**Salmo salar LOC100286406 (Collagen alpha-1(I) chain) [A0A1S3S6G4]**

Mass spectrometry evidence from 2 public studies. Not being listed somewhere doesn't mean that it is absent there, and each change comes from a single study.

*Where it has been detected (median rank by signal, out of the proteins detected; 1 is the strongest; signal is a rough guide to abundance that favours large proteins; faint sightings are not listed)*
foodcrust  rank 28 of 190 (1 study)
telencephalon  rank 600 of 9700 (1 study)
pituitary gland  rank 1400 of 9400 (1 study)
cerebellum  rank 2800 of 9300 (1 study)
optic tectum  rank 4000 of 9400 (1 study)